**TADA1 – Transcriptional adapter 1 in Homo sapiens**

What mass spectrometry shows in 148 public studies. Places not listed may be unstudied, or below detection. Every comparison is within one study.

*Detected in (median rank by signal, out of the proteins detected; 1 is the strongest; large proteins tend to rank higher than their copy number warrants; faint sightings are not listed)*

• U2OS cells — rank 3200 of 8100 (4 studies, 340 to 6600)
• SK-N-BE(2) cells — rank 3400 of 7600 (1 study)
• HMC3 cells — rank 3600 of 8100 (2 studies, 3100 to 4100)
• iPSC-derived midbrain progenitor cells — rank 3300 of 6700 (1 study)
• OVCAR-8 cells — rank 3200 of 6000 (1 study)
• T-ALL cells — rank 3900 of 7500 (1 study)
• AML cells — rank 3500 of 6000 (1 study)
• MEL202 R625G-DEG cells — rank 4100 of 7900 (1 study)
• neural progenitor cells — rank 3800 of 6700 (2 studies, 3400 to 4100)
• MIA PaCa-2 cells — rank 4100 of 7800 (2 studies, 3700 to 4500)
• Kasumi-1 cells — rank 3100 of 4500 (1 study)
• HEK293T cells — rank 4300 of 8100 (9 studies, middle half 3900 to 4600)
• Flp-In T-REx 293 cells — rank 4300 of 8300 (1 study)
• Flp-In 293 cells — rank 4200 of 7700 (1 study)
• RC-K8 cells — rank 4300 of 7800 (1 study)
• skin tumor — rank 3900 of 6500 (1 study)
• PSN1 cells — rank 4600 of 8900 (1 study)
• K029A cells — rank 3800 of 6300 (1 study)
• neurons — rank 3700 of 5800 (1 study)
• 1321N1 cells — rank 5200 of 11000 (1 study)
• MM.1S cells — rank 4600 of 8300 (1 study)
• mesenchymal stem cells — rank 4000 of 6300 (1 study)
• double-positive cells — rank 3800 of 5800 (1 study)
• Jurkat cells — rank 4400 of 7500 (5 studies, 2900 to 5200)
• melanoma cells — rank 4400 of 7400 (1 study)
• A375 cells — rank 4600 of 8100 (3 studies, 4000 to 6300)
• A549 cells (Homo sapiens with Simian adenovirus Y25 with Severe acute respiratory syndrome coronavirus 2) — rank 4100 of 6400 (1 study)
• NCI-H660 cells — rank 5100 of 9500 (1 study)
• articular chondrocytes — rank 4400 of 7200 (1 study)
• MV4-11 cells — rank 4800 of 8400 (2 studies, 4300 to 5300)
• CD8+ CAR-T cells — rank 4200 of 6400 (1 study)
• iPSC-derived cardiomyocytes — rank 4900 of 8600 (2 studies, 4100 to 5700)
• KM12 cells — rank 4300 of 6700 (1 study)
• SW1463 cells — rank 4900 of 8600 (1 study)
• HEK293 Flp-In cells — rank 4900 of 8400 (1 study)
• SW480 cells — rank 4900 of 8500 (1 study)
• HAP1 cells — rank 4600 of 7300 (2 studies, 4200 to 4900)
• RKO cells — rank 4500 of 7100 (2 studies, 4400 to 4700)
• induced pluripotent stem cells — rank 5200 of 9600 (3 studies, 4500 to 5800)
• SNU-C5 cells — rank 4800 of 8000 (1 study)
• SH-SY5Y cells — rank 5100 of 8700 (7 studies, 2400 to 6100)
• IMR-90 cells — rank 5000 of 8500 (1 study)
• A549 cells — rank 4900 of 8000 (4 studies, 4100 to 6500)
• SNU-C5 cells (Homo sapiens with Escherichia coli) — rank 5200 of 9100 (1 study)
• SU.86.86 cells — rank 4900 of 7900 (1 study)
• Huh7 cells — rank 5500 of 9800 (3 studies, 4600 to 6500)
• trophectoderm-like cells — rank 5100 of 8600 (1 study)
• HEK293 cells — rank 5000 of 8200 (12 studies, middle half 4700 to 5300)
• HCT116 cells — rank 4600 of 6700 (7 studies, 3500 to 5700)
• T-REx-293 cells — rank 5300 of 8900 (1 study)
• MCF-7 cells — rank 5000 of 8000 (3 studies, 3700 to 5200)
• 22Rv1 cells — rank 4800 of 7300 (1 study)
• CD4+ T cells — rank 4900 of 7700 (2 studies, 4500 to 5300)
• DLD-1 cells — rank 5300 of 8900 (3 studies, 4000 to 6700)
• KYSE-270 cells — rank 5100 of 8300 (1 study)
• SK-MEL-28 cells — rank 5900 of 11000 (1 study)
• Merkel cell carcinoma xenograft tumor (Homo sapiens with Mus musculus) — rank 5900 of 11000 (1 study)
• embryoid bodies — rank 5600 of 9500 (1 study)
• K562 cells — rank 5000 of 7400 (4 studies, 2800 to 5500)
• OPM-2 cells — rank 5300 of 8100 (1 study)
• Mast97 cells — rank 5500 of 8700 (1 study)
• lymphoma cell lines — rank 5600 of 9100 (1 study)
• H441 cells — rank 5200 of 7700 (2 studies, 5000 to 5400)
• cerebral organoids — rank 5200 of 7800 (1 study)
• PC-3 cells — rank 5700 of 9000 (1 study)
• SEM cells — rank 5400 of 8100 (1 study)
• fibroblasts — rank 5300 of 7600 (1 study)
• MD55A3 cells — rank 5300 of 7700 (1 study)
• medulloblastoma — rank 5500 of 8200 (1 study)
• LP-1 cells — rank 5500 of 8100 (1 study)
• LNCaP cells — rank 5800 of 8800 (1 study)
• leukemic stem/progenitor cells — rank 5500 of 7800 (1 study)
• medulloblastoma tumor — rank 5600 of 8300 (1 study)
• LS1034 cells — rank 5500 of 7900 (1 study)
• PANC-1 cells — rank 5600 of 8200 (2 studies, 5300 to 6000)
• KCNR cells — rank 5800 of 8700 (1 study)
• MAST109 cells — rank 5800 of 8700 (1 study)
• HepG2 cells — rank 5700 of 8200 (5 studies, 2600 to 6400)
• LS180 cells — rank 6500 of 11000 (1 study)
• embryonic stem cells — rank 6200 of 9300 (2 studies, 5900 to 6500)
• iPSC-derived dopaminergic neurons — rank 6000 of 8800 (1 study)
• foreskin fibroblasts — rank 6200 of 9000 (1 study)
• prostate cancer cells — rank 6500 of 9600 (1 study)
• D283 Med cells — rank 6500 of 9600 (1 study)
• MDA-MB-468 cells — rank 7000 of 11000 (1 study)

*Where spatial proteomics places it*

• nucleus — NCI-H1975 cells, NCI-H2009 cells, Flp-In 293 cells, HEK293 cells, iNeurons
• high-density nucleosol, including ribosome — HCC827 cells, MCF7 cells, NCI-H322 cells, U251 cells

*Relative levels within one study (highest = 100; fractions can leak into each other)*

• HCC1599 cells 100, HCC2157 cells 81, MDA-MB-453 cells 67, SUM185PE cells 64, down to MDA-MB-231 cells 44
• HEK293T cells 100, Jurkat cells 66, SK-N-AS cells 58, CAL-33 cells 47
• fractions of neural stem cells: nucleus 100, whole 47, cytosol 41

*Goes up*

• thalidomide-degrader-resistant vs parental [human A1847 ovarian cancer cells]: quantified only in Thal-resistant (n=4)
• FLAG-UPF3A overexpression vs wild type [human HEK293 cells]: quantified only in UPF3A overexpression (n=4)
• HA-tagged Orf9b expression vs mock, in TOM70 knockdown cells [human HEK293 cells grown on galactose medium]: quantified only in KD Orf9b (n=4)
• iPSC 201B7 vs parental dermal fibroblasts [human induced pluripotent stem cells 201B7 vs human dermal fibroblasts HDF1388 in culture]: 3.3-fold (n=3)
• day 5 vs day 0 of doxycycline-induced NGN3 differentiation [human NGN3-inducible iPSC-derived neurons (NGN3m line) differentiated in culture]: 1.7-fold (n=3)
• day 5 vs day 3 of doxycycline-induced NGN3 differentiation [human NGN3-inducible iPSC-derived neurons (NGN3m line) differentiated in culture]: 1.6-fold (n=3)
• day 7 of differentiation vs day 0 iPSCs [human Ff-I01 iPSCs differentiated into hepatocyte-like cells in 2D culture]: 1.6-fold (n=3)
• day 9 of differentiation vs day 0 iPSCs [human Ff-I01 iPSCs differentiated into hepatocyte-like cells in 2D culture]: 1.4-fold (n=3)
• day 11 of differentiation vs day 0 iPSCs [human Ff-I01 iPSCs differentiated into hepatocyte-like cells in 2D culture]: 1.3-fold (n=3)
• chronic BRAF-inhibitor resistant vs parental, both DMSO-treated [human K029A melanoma cells]: 1.6-fold (n=3)
• imatinib-resistant ImR vs parental K562, both drug-free [human K562 chronic myeloid leukemia cells and their imatinib-resistant derivative ImR]: 2.2-fold (n=4)
• co-culture with neural progenitor cells vs spheroids alone [human MCF-7 breast cancer cells FACS-sorted from 3D spheroids]: 1.3-fold (n=4)

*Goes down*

• osteogenic induction for 14 days vs growth medium (day 0), mock control cells [human ASC/TERT1 adipose-derived mesenchymal stem cells carrying an empty vector]: 1.8-fold (n=3)
• 20 µM E2 vs untreated [human BT474 breast cancer cells]: 1.8-fold (n=4)
• menadione vs untreated [human DU145 prostate cancer cells]: 1.5-fold (n=4)
• 5 µM FRB44 vs untreated [patient-derived GNS166 glioma stem cells cultured as adherent neural stem cell cultures]: 2.3-fold (n=4)
• gefitinib-resistant HCC827/GR vs parental HCC827 [human HCC827 lung adenocarcinoma cells]: quantified only in HCC827 parental (n=3)
• venetoclax-azacitidine resistant subline vs parental [human HL-60 acute myeloid leukemia cells]: 1.6-fold (n=4)
• day 60 vs day 5 of maturation, cTnC D65A mutant [human iPSC-derived cardiomyocytes]: quantified only in D65A day 5 (n=3)
• heat shock (0 h recovery) vs mock shock [NP-40-soluble proteins of human K562 cells]: 1.4-fold (n=3)
• heat shock (1 h recovery) vs mock shock [NP-40-soluble proteins of human K562 cells]: 1.3-fold (n=3)
• LNCaP prostate cancer cells vs benign RWPE-1 cells, both in MEM [human LNCaP prostate cancer cells vs human RWPE-1 benign prostate epithelial cells]: quantified only in RWPE-1 MEM (n=3)
• day 59 duct-like organoids vs day 13 pancreatic progenitors [pancreatic cells differentiated in vitro from human embryonic stem cell line HUES8]: 1.3-fold (n=3)
• retinoic acid then retinoic acid plus TPA in 10% FBS for 6 days vs undifferentiated [human SH-SY5Y neuroblastoma cells]: 2.2-fold (n=3)
• retinoic acid in 3% FBS for 6 days vs undifferentiated [human SH-SY5Y neuroblastoma cells]: 1.6-fold (n=3)
• aging vs control [human WI-38 fibroblast cells]: 2.4-fold

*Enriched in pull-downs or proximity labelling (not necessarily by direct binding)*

• RAF1 catalytic domain-TurboID vs GFP-TurboID, both in full medium [streptavidin pull-downs of biotinylated proteins from human cells with doxycycline-inducible TurboID fusions]: quantified only in CAT full medium (n=3)
• BirA*-GR pull-down vs BirA* alone, both with dexamethasone [BioID streptavidin pull-downs of BirA*-GR from human Flp-In T-REx 293 cells vs streptavidin pull-downs of BirA* control from human Flp-In T-REx 293 cells]: 4.2-fold (n=2)
• base-edited endogenous p53-BirA* fusion vs uncut T2A-BirA* cells (no guide RNA) [streptavidin pull-downs from human HCT116 cells]: 5.6-fold (n=3)
• anti-IGF2BP3 pull-down with RNase wash vs control IgG, DMSO vehicle [anti-IGF2BP3 or control IgG immunoprecipitates from human HCT116 cells]: quantified only in IGF2BP3 DMSO RNase (n=3)
• nsp1-BioID2 pull-down vs BioID2-HA control pull-down [streptavidin pull-downs of biotinylated proteins from human HEK293 cells expressing BioID2 fusions]: quantified only in nsp1-BioID2 (n=2)
• PSMA4-BirA* pull-down vs BirA* alone [streptavidin pull-downs from human HEK293T (Flp-In T-REx 293) cells with tetracycline-induced expression of the biotin ligase BirA*, grown with biotin]: 2.5-fold (n=4)
• MCP-BEL1-VP16x2 pull-down vs unfused MCP pull-down [anti-FLAG pull-downs from human HEK293T cells expressing dCas9 and a CXCR4-targeting gRNA]: quantified only in BEL1-VP16x2 (n=4)
• MCP-VP16x2-BEL1 pull-down vs unfused MCP pull-down [anti-FLAG pull-downs from human HEK293T cells expressing dCas9 and a CXCR4-targeting gRNA]: quantified only in VP16x2-BEL1 (n=4)
• wild-type promoter bait vs mutated promoter bait [DNA-bait pull-downs from extracts of human acute leukemia cells]: quantified only in promoter wild-type (n=4)
• NS5 BioID vs negative control [BioID proximity-labelled proteins from human T-REx HEK293 cells]: 6.3-fold (n=4)

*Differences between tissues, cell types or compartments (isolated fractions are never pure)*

• nucleus vs cytosol, resting cells [Homo sapiens CD4+ T cells]: 6.1-fold higher (n=3)
• nuclear fraction vs cytoplasmic fraction [Homo sapiens HEK293F cells]: 11-fold higher (n=4)
• nucleus vs whole cell input [human neural stem cells]: 2.1-fold higher (n=4)
• nucleus vs cytosol [human neural stem cells]: 2.4-fold higher (n=4)